## Cep41, Centrosomal protein of 41 kDa in Mus musculus

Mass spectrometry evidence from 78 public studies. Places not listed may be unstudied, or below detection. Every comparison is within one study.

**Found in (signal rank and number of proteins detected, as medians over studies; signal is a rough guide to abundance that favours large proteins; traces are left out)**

  round spermatids | #2400 of 6100 (2 studies, 2200 to 2700)
  olfactory bulb | #2100 of 3600 (1 study)
  embryo head | #3200 of 7400 (1 study)
  primary neurons | #4000 of 9200 (1 study)
  hippocampus | #2800 of 4200 (3 studies, 1000 to 3400)
  cortex | #3500 of 6700 (1 study)
  testis | #3700 of 7200 (4 studies, 3100 to 5900)
  T cells | #3500 of 6100 (1 study)
  cortical neurons | #3700 of 6700 (2 studies, 3300 to 4100)
  spinal cord neural stem cells | #3400 of 5400 (1 study)
  oocytes | #3200 of 4800 (2 studies, 2700 to 3800)
  late 2-cell embryo | #3400 of 5200 (2 studies, 3200 to 3600)
  muscle stem cells | #3900 of 6900 (1 study)
  brain | #4100 of 7400 (6 studies, 2100 to 5300)
  E0771 cells | #3800 of 6000 (1 study)
  cerebral cortex | #4600 of 8600 (1 study)
  spermatocytes | #4200 of 7000 (1 study)
  embryonic stem cells | #3900 of 6100 (7 studies, 2800 to 5700)
  spinal cord stem cell cultures | #4400 of 7700 (1 study)
  spermatogonia | #4300 of 7300 (1 study)
  microglia | #4400 of 7400 (3 studies, 4400 to 5100)
  activated B cells | #4600 of 7800 (2 studies, 4400 to 4700)
  hypothalamus | #4200 of 6300 (1 study)
  B cells | #4500 of 7200 (2 studies, 4300 to 4800)
  spinal cord macrophages | #4900 of 8400 (1 study)
  ML-1 cells | #4500 of 7100 (1 study)
  CD8+ T cells | #4500 of 7100 (3 studies, 4400 to 5200)
  striatum | #5000 of 8800 (1 study)
  Th2 cells | #4500 of 7100 (1 study)
  CD4+ T cells | #4700 of 7400 (3 studies, 4100 to 5400)
  glomeruli | #5500 of 9700 (1 study)
  podocytes | #4800 of 7400 (1 study)
  embryonic fibroblasts | #5100 of 8300 (4 studies, 3600 to 6000)
  somites | #4900 of 7500 (1 study)
  B16-F10 cells | #5000 of 7400 (1 study)
  lymph node T cells | #4900 of 7000 (1 study)
  thymus | #5200 of 8000 (1 study)
  blood progenitor cells | #5400 of 8300 (1 study)
  BV-2 cells | #5400 of 8100 (1 study)
  bone marrow-derived macrophages | #5400 of 7800 (1 study)
  thalamus | #5800 of 8800 (1 study)
  hippocampal neurons | #5500 of 8000 (1 study)

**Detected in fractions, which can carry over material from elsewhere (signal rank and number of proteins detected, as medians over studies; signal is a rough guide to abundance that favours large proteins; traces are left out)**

  RAW264.7 cells, phagosomes | #370 of 2800 (1 study)

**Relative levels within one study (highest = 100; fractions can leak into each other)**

  blastocyst 100, late 2-cell embryo 42, 8-cell embryo 39, late 1-cell embryo 39, down to 4-cell embryo 22
  fractions of neural stem cells: nucleus 100, whole 63, cytosol 41

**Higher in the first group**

  LPS and IL-4 (24 h) vs naive, in CD19+ B cells sorted from lymph nodes of adult C57BL/6 mice: 1.6-fold (n=3)
  CMTR1 conditional knockout (Emx1-Cre) vs wild type, in hippocampus of 10-week-old male mice: 1.3-fold (n=4)
  CCl4 vs olive oil control, in liver of male C57BL/6 mice: 1.4-fold (n=3)
  round spermatids vs late diplotene spermatocytes, in sorted male germ cells from mouse testis: 2.5-fold (n=3)
  HDAC1 knockout vs wild type, under classical Th2 polarisation, in in vitro polarised CD4+ T cells from spleen and lymph nodes of mice: 1.4-fold (n=4)

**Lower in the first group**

  anti-IgM + anti-CD40 (40 h) vs naive, in B cells purified from lymph nodes of adult C57BL/6 mice: 1.6-fold (n=3)
  CD3/CD28 activation for 24 h vs non-stimulated, empty vector, in primary CD4+ T cells from mice transduced with an empty vector: 1.6-fold (n=4)
  CD3/CD28 activation for 48 h vs non-stimulated, empty vector, in primary CD4+ T cells from mice transduced with an empty vector: 1.7-fold (n=4)
  day 3 vs day 0 of reprogramming, wild-type, in mouse embryonic fibroblasts and early iPSC colonies during reprogramming with Yamanaka factors: 2.3-fold (n=3)
  NPLC0393 vs no NPLC0393, both with CCl4, in liver of male C57BL/6 mice: 1.4-fold (n=3)
  IL-4 vs untreated, in cultured primary mouse mast cells: 2-fold (n=4)
  IL-4 and IL-33 vs untreated, in cultured primary mouse mast cells: 2.2-fold (n=4)
  IgE, IL-4 and IL-33 vs untreated, in cultured primary mouse mast cells: 1.8-fold (n=4)
  CpG vs mock, in MutuDC dendritic cell line from mouse: 2-fold (n=3)
  IFN-γ activation vs resting, in phagosomes isolated from RAW264.7 mouse macrophages: 2.7-fold (n=3)
  LPS vs untreated, in ROSA control knockout cells, in RAW264.7-Dox-Cas9 mouse macrophage cells with Cas9 induced by doxycycline: 2.2-fold (n=3)
  early pachytene vs zygotene spermatocytes, in sorted male germ cells from mouse testis: 1.6-fold (n=3)
  Mov10l1 conditional knockout vs littermate control, in testes of adult mice: 2.7-fold (n=5)
  NHWD870 (4 mg/kg, 3 weeks) vs untreated, in testis of six-week-old male C57 mice: 1.6-fold (n=3)

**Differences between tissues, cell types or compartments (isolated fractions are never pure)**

  dorsal spinal cord vs dorsal root ganglia, in Mus musculus: 3.3-fold higher (n=6)
  nucleus vs whole cell input, in mouse neural stem cells: 1.6-fold higher (n=4)
  nucleus vs cytosol, in mouse neural stem cells: 2.4-fold higher (n=4)
  pDC vs cDC1, in Mus musculus: 2.8-fold higher (n=4)

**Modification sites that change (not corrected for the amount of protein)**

  S121 phosphorylation (Q99NF3): 32 °C vs 37 °C, both in 350 mOsm/l medium, in quiescent primary lung fibroblasts from mice, grown to confluence in culture: 1.4-fold higher (n=2)